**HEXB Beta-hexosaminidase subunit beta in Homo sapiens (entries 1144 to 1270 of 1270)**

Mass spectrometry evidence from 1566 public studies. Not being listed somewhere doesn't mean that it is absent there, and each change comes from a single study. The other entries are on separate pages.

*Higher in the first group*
* FT671 vs DMSO, undifferentiated — human SH-SY5Y neuroblastoma cells — 2.1x (n=3)
* retinoic acid in 10% FBS for 6 days vs undifferentiated — human SH-SY5Y neuroblastoma cells — 2.9x (n=3)
* retinoic acid then retinoic acid plus TPA in 10% FBS for 6 days vs undifferentiated — human SH-SY5Y neuroblastoma cells — 3.2x (n=3)
* retinoic acid in 3% FBS for 6 days vs undifferentiated — human SH-SY5Y neuroblastoma cells — 2.6x (n=3)
* retinoic acid then retinoic acid plus TPA in 3% FBS for 6 days vs undifferentiated — human SH-SY5Y neuroblastoma cells — 2.9x (n=3)
* differentiation for 10 days vs undifferentiated, wild type — human SH-SY5Y neuroblastoma cells — 1.7x (n=3)
* abrocitinib 4 weeks vs before treatment, lesional skin — skin tape strips from adults with moderate-to-severe atopic dermatitis, abrocitinib arm — 3.2x (n=11)
* FB23-2 (8 µM, 24 h) vs DMSO — patient-derived SU-DIPGXIII diffuse midline glioma cells — 2.3x (n=3)
* MZ1-resistant vs parental — human SUM159 breast cancer cells — 1.6x (n=4)
* hypoxia vs normoxia, both at pH 6.4 — human SW1222 colorectal cancer cells — 1.9x (n=3)
* oxaliplatin vs untreated, both with OGT knockdown — human SW620 colorectal cancer cells — 4.6x (n=3)
* SW620 vs SW480 cells — human SW620 colorectal adenocarcinoma cells vs human SW480 colorectal adenocarcinoma cells — 1.3x (n=3)
* early-onset Alzheimer's disease vs age-matched cognitively unimpaired younger controls — post-mortem middle temporal lobe grey matter from human donors — 1.8x (n=11)
* 40 nM bis-HTE-dd-cGAMP for 18 h vs untreated — human THP-1 monocytic cells — 1.5x (n=4)
* M2 polarisation (IL-4 and IL-13) vs unpolarised M0 — serum-free conditioned medium from PMA-differentiated human THP-1 macrophages — 2x (n=3)
* PMA-differentiated M0 macrophages vs undifferentiated THP-1 monocytes — PMA-differentiated human THP-1 macrophages vs human THP-1 cells — 4.4x (n=3)
* 2% DMSO vs N2B27 medium without DMSO — human naive pluripotent stem cells differentiated in 2D culture toward trophectoderm — 1.8x
* TNF plus Smac mimetic plus IDN-6556 (3 h) vs untreated — culture supernatant of human U937 cells — 3.5x (n=4)
* IDN-6556 added to TNF plus Smac mimetic (3 h) — culture supernatant of human U937 cells — 3x (n=4)
* GRASP55 knockout vs wild type — secreted proteins in culture medium of human WI-26 fibroblasts — 3.3x (n=4)
* aging vs control — human WI-38 fibroblast cells — 3.3x

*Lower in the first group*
* term vs second trimester gestation — extracellular vesicles isolated from human amniotic fluid — 2.6x (n=6)
* ulcerative colitis affected area vs control — ascending colon biopsies from pediatric patients — 1.6x (n=30)
* BT-549 triple-negative breast cancer cells vs non-tumorigenic MCF-10A cells — human BT-549 breast cancer cells vs human MCF-10A breast epithelial cells — 2.9x (n=9)
* 3D culture vs 2D culture — human C3A hepatocellular carcinoma cells — 1.6x (n=3)
* DTT vs no DTT, both with PDGF — human dermal fibroblasts — 2.6x (n=3)
* conversion into adipocyte-like cells vs non-converted fibroblasts — normal human dermal fibroblasts cultured in vitro — 3.1x (n=6)
* rosiglitazone vs solvent control — adipocytes differentiated in culture from stromal vascular fraction cells of human subcutaneous adipose tissue — 1.6x (n=7)
* Barrett's esophagus vs normal esophagus — esophageal biopsies from humans — 1.9x (n=5)
* invasive carcinoma vs FOXJ1-negative epithelium — laser-microdissected epithelial cells from human fallopian tube lesions and high-grade serous carcinoma — 1.6x (n=6)
* chloroquine vs untreated — human Hap1 cells — 1.4x (n=2)
* TSPAN2 overexpression vs CD63 overexpression — extracellular vesicles from human HEK-293T cells — quantified only in CD63 (n=3)
* LYSET knockout vs wild type — lysosomes purified from human HEK293T cells — 9.1x (n=3)
* 10 µM tebufenpyrad vs DMSO solvent control, 24 h — culture medium of differentiated human HepaRG cells — 2x (n=3)
* HNF4A DNA-binding domain deletion vs wild type, at day 16 — immature hepatocytes (day 16 of differentiation) derived from human embryonic stem cells — 1.7x (n=4)
* 5 uM alpha-amanitin (24 h) vs DMSO control — secretome (conditioned medium) of human Huh-7 cells — 1.7x (n=2)
* dengue virus 2 infection vs mock, in empty-vector control cells — human Huh7.5 hepatoma cells transduced with lentivirus — 1.7x (n=5)
* iPSC 201B7 vs parental dermal fibroblasts — human induced pluripotent stem cells 201B7 vs human dermal fibroblasts HDF1388 in culture — 4.6x (n=3)
* lesional psoriasis skin vs healthy control skin — laser-microdissected inner epidermis (excluding stratum corneum) of human skin biopsies — 1.7x (n=8)
* Crohn's disease vs healthy control — intestinal biopsies (ileum or colon) from newly diagnosed, treatment-naive patients and healthy controls — 1.6x (n=67)
* passage 0 vs day 17 of differentiation — human induced pluripotent stem cells differentiated into keratinocytes in culture — 1.9x (n=5)
* day 14 of neuronal differentiation vs undifferentiated iPSCs — human KOLF2.1J iPSCs differentiated into neurons in culture — 1.6x (n=5)
* day 1 vs day 0 of doxycycline-induced NGN3 differentiation — human NGN3-inducible iPSC-derived neurons (NGN3m line) differentiated in culture — 1.5x (n=3)
* HSV-1 (MOI 1, 5 days) vs mock infection — human iPSC-derived (KOLF2.1J) neurons differentiated for 21 days — 1.5x (n=3)
* chronic BRAF-inhibitor resistant vs parental, both DMSO-treated — human K029A melanoma cells — 1.7x (n=3)
* ATP6V1E1 knockdown vs non-targeting control — lysosomes isolated by Lyso-IP from human K562 CRISPRi cells (total lysosomal extract) — 3.3x (n=3)
* lung adenocarcinoma vs matched adjacent normal lung — surgically resected lung tissue from lung adenocarcinoma patients — 2.8x (n=22)
* squamous cell carcinoma vs adenocarcinoma — early-stage non-small cell lung cancer tumours — 1.3x (n=32)
* large cell neuroendocrine carcinoma vs adenocarcinoma — early-stage non-small cell lung cancer tumours — 1.4x (n=10)
* squamous cell carcinoma vs adenocarcinoma — primary non-small cell lung tumours from patients — 2.1x (n=24)
* ruxolitinib vs untreated, both in hypoxia (1% O2) — mitochondria isolated from human MCF-7 cells — 1.9x
* long-term estrogen-deprived (LTED) vs parental, both serum-starved and unstimulated — human MCF7 breast cancer cells — 2.8x (n=3)
* long-term estrogen-deprived (LTED) cells in their own estrogen-free medium vs parental cells in normal medium — human MCF7 breast cancer cells — 2.3x (n=3)
* long-term estrogen deprivation vs parental regular medium — human MCF7 breast cancer cells — 2.6x (n=3)
* cisplatin-resistant vs cisplatin-sensitive — human MDA-MB-231 triple-negative breast cancer cells — 1.9x (n=3)
* MDA-MB-231 triple-negative breast cancer cells vs non-tumorigenic MCF-10A cells — human MDA-MB-231 breast cancer cells vs human MCF-10A breast epithelial cells — 3.4x (n=9)
* M1 polarization (LPS + IFN-gamma) vs M2 polarization (IL-4 + IL-13) — in vitro polarized macrophages derived from blood monocytes of healthy donors — 2.7x (n=3)
* 48 h after enzymatic dissociation vs undissociated monolayer — human induced pluripotent stem cell-derived retinal pigment epithelium monolayers — 1.7x (n=3)
* enlarged cells vs contact-inhibited cells, both in palbociclib for 6 days — human RPE1 cells arrested in G1 with palbociclib — 1.6x (n=3)
* 7 days after wounding vs 1 day after wounding — full-thickness skin biopsies from leg wounds of healthy older adults — 1.5x (n=14)
* periprosthetic joint infection vs non-infectious arthroplasty failure — sonicate fluid from arthroplasty components removed at revision surgery from people — 4.3x (n=24)
* LPS + IFNγ (48 h) vs PBS control — PMA-differentiated human THP-1 macrophages — 2.3x (n=4)
* 32 °C vs 37 °C in non-silencing control cells — human U-2 OS osteosarcoma cells — 1.6x (n=4)
* 32 °C vs 37 °C in CPSF6 knockdown cells — human U-2 OS osteosarcoma cells — 1.7x (n=4)
* stage T2-T3 grade 3 vs stage Ta grade 1 tumours — urothelial bladder cancer tissue from patients — 3.4x (n=6)
* CKD stage 5 vs CKD stage 1 — urine of adult people — 2x (n=9)
* RAD23B siRNA vs non-targeting control siRNA, in etoposide-induced senescent cells — human WI-38 fibroblasts made senescent by etoposide treatment — 1.3x (n=4)

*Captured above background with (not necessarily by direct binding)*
* AHA-labeled newly synthesized protein enrichment vs methionine-only negative control, both untreated — newly synthesized proteins enriched by click chemistry from culture medium of human A375 melanoma cells — quantified only in AHA control (n=4)
* HA-calnexin pull-down vs HA tag alone, mock-infected — anti-HA pull-downs from human A549 cells constitutively expressing HA-tagged proteins — quantified only in CNX mock (n=4)
* APEX2-ILK induced vs not induced — streptavidin pull-downs of BN2-labeled proteins from human cells with doxycycline-inducible APEX2-ILK — 2.1x (n=3)
* x-alk-TA probe with UV vs without UV — neutravidin pull-downs of clicked probe-labeled proteins from human epithelial cancer cells — 3.7x (n=4)
* HA lysosome IP vs FLAG control IP, both DMSO-treated — lysosome immunoprecipitates (LysoIP, HA-tagged) from patient-derived glioblastoma stem-like cells vs FLAG-tag control immunoprecipitates from patient-derived glioblastoma stem-like cells — 5.3x (n=4)
* HA lysosome IP vs FLAG control IP, both mepazine-treated — lysosome immunoprecipitates (LysoIP, HA-tagged) from patient-derived glioblastoma stem-like cells vs FLAG-tag control immunoprecipitates from patient-derived glioblastoma stem-like cells — 16x (n=4)
* Kir2.1 Δ314-315 mutant BioID vs transmembrane control BioID — BirA*-FLAG bait BioID streptavidin pull-downs from human Flp-In T-REx 293 cells — quantified only in Kir2.1 mutant (n=3)
* hydroxylamine-treated (S-palmitoylated protein enrichment) vs no hydroxylamine control — acyl-biotin exchange streptavidin pull-downs from human HEK293 cells — quantified only in hydroxylamine (n=4)
* TMEM192-3xHA vs TMEM192-2xFLAG IP, in parental cells — lysosome immunoprecipitations from human 293T cells expressing tagged TMEM192 — 2500x (n=4)
* TMEM192-3xHA vs TMEM192-2xFLAG IP, in TECPR2 mutant cells — lysosome immunoprecipitations from human 293T cells expressing tagged TMEM192 — 1900x (n=4)
* biotinylated glycoproteins vs non-biotinylated background, TECPR2 mutant cells — cell surface of human 293T cells — 45x (n=4)
* GPER1-APEX2 proximity labelling vs APEX2-NES control — streptavidin pull-downs of biotinylated proteins from human HEK293T cells transiently expressing APEX2 fusion proteins — quantified only in GPER1-APEX2 (n=3)
* EMC1-myc (Bpa variants) pull-down vs empty vector control — anti-myc pull-downs from human HEK293T cells — 4x (n=4)
* ER-tag anti-HA IP vs control-tag IP — human HEK293T cells expressing EMC3-mScarlet epitope-tag constructs — quantified only in ER IP (n=3)
* proN6pA probe (100 µM) vs DMSO — probe-labelled protein enrichments from human HEK293T cells — 8.7x (n=4)
* hydroxylamine-treated vs no-hydroxylamine control, oleic acid-treated cells — acyl-biotin exchange pull-downs from human umbilical vein endothelial cells (HUVEC) — quantified only in OA +HA (n=2)
* endocytosed biotinylated capture vs control capture, hypoxia — streptavidin pull-downs from patient-derived glioblastoma culture U3017MG — quantified only in Endocytosed hypoxia (n=3)
* 3D spheres enriched for cancer stem cells vs adherent 2D culture — primary high-grade serous ovarian cancer cells derived from patient ascites and cultured ex vivo — 4.6x (n=10)
* probe PP-2 vs parent compound without probe — biotin-neutravidin enrichments of photo-crosslinked, clicked proteins from human SJSA-1 osteosarcoma cells — quantified only in probe (n=4)

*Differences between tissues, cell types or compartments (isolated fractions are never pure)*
* late vs early endosomes, infected without amphotericin B — Homo sapiens A549 cells — 5.7x higher (n=3)
* primary adipocytes vs stromal vascular fraction — Homo sapiens — 11x lower (n=7)
* density fraction 7 (mitochondria-enriched EVs) vs fraction 4 (endo-lysosomal-enriched EVs) — extracellular vesicles isolated by density gradient from postmortem brain tissue of individuals with Alzheimer's disease — 1.7x lower (n=8)
* immune-enriched vs tumor-enriched cellular neighborhood — archival FFPE triple-negative breast cancer tissue, laser-microdissected cellular neighborhoods — 3.5x higher (n=4)
* MAIT cells vs non-MAIT CD3+ T cells — FACS-sorted T cell populations from peripheral blood of healthy adult volunteers — 1.7x higher (n=3)
* nucleus vs cytosol, resting cells — Homo sapiens CD4+ T cells — 3.4x lower (n=3)
* membrane/organelle fraction vs cytosol, resting cells — Homo sapiens CD4+ T cells — 1.7x lower (n=3)
* CD8+ T cells vs B cells — Homo sapiens — 5.2x higher (n=4)
* nucleus vs cytoplasm in mock-infected cells — Homo sapiens cultured cells — 11x lower (n=4)
* cultured fibroblasts vs cultured keratinocytes — Homo sapiens — 3x higher (n=5)
* exomeres vs extracellular vesicle pellet, 2D culture — conditioned medium of human DiFi colorectal cancer cells — 4.5x higher (n=3)
* supermeres vs extracellular vesicle pellet, 2D culture — conditioned medium of human DiFi colorectal cancer cells — 4.5x higher (n=3)
* exomeres vs extracellular vesicle pellet, 3D culture — conditioned medium of human DiFi colorectal cancer cells — 3.2x higher (n=3)
* supermeres vs extracellular vesicle pellet, 3D culture — conditioned medium of human DiFi colorectal cancer cells — 3.3x higher (n=3); this study has 2 more such comparisons
* embryonic stem cells vs foreskin fibroblasts — Homo sapiens — 2.6x lower (n=3)
* fibroblasts vs embryonic stem cells — Homo sapiens — 2.5x higher (n=3)
* fibroblasts vs iPSCs — Homo sapiens — 4.3x higher (n=3)
* foreskin fibroblasts vs H9 embryonic stem cells — Homo sapiens — 2.1x higher (n=3)
* foreskin fibroblasts vs HS980 embryonic stem cells — Homo sapiens — 1.9x higher (n=3)
* nuclear vs cytoplasmic fraction, mock-infected — Homo sapiens foreskin fibroblasts — 11x lower (n=3)
* immortalized HCMEC/D3 cells vs primary HBMVEC — Homo sapiens — 1.6x lower (n=3)
* nuclear fraction vs cytoplasmic fraction — Homo sapiens HEK293F cells — quantified only in cytoplasm input (n=4)
* HepG2 cells vs PH5CH hepatocytes — Homo sapiens — 1.6x higher (n=3)
* HT-29 cells vs iPSCs — Homo sapiens — 1.6x higher (n=3)
* HUVECs vs iPSCs — Homo sapiens — 2.7x higher (n=3)
* neurites vs somata, wild-type ZNF804A — Homo sapiens iPSC-derived cortical neurons — 1.7x lower (n=5)
* KURAMOCHI vs NIHOVCAR3 cells — Homo sapiens — 2.1x lower (n=6)
* MCF-7 vs HEK293 cells — Homo sapiens — 1.7x lower (n=3)
* MoVes vs small EVs — extracellular vesicles from human MDA-MB-231 breast cancer cells — 2.8x higher (n=3)
* monocytes vs CD8+ T cells — Homo sapiens — 2.7x higher (n=4)
* extracellular vesicle fraction vs soluble factor fraction — serum-free conditioned medium of human MRC5 lung fibroblasts — 5.7x lower (n=5)
* nucleus vs whole cell input — human neural stem cells — 2.5x lower (n=4)
* nucleus vs cytosol — human neural stem cells — 2.8x lower (n=4)
* PC3 vs 22RV1 cells, both vehicle controls in full medium — Homo sapiens — 3.7x lower (n=2)
* RS4;11 B-ALL cells vs EBV B lymphoblastoid cells — Homo sapiens cell surface — 4.5x higher (n=3)
* fibroblast-like synoviocytes vs mesenchymal stromal cells — Homo sapiens — 2.8x higher (n=5)
* extracellular vesicles vs whole cell lysate — Homo sapiens trophectoderm stem cells — 3.6x lower (n=6)
* whole adipose tissue vs stromal vascular fraction — Homo sapiens — 3.4x lower (n=7)

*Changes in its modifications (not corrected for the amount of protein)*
* K161 acetylation (P07686): MS-275 (3 µM, 24 h) vs untreated — human HAP1 cells — 1.4x higher (n=3)
* K382 acetylation (P07686): HDAC3 knockout with catalytically inactive HDAC3 vs wild type — human HAP1 cells — 1.3x higher (n=3)
* K465 acetylation (P07686): HDAC3 knockout with catalytically inactive HDAC3 vs wild type — human HAP1 cells — 1.4x higher (n=3)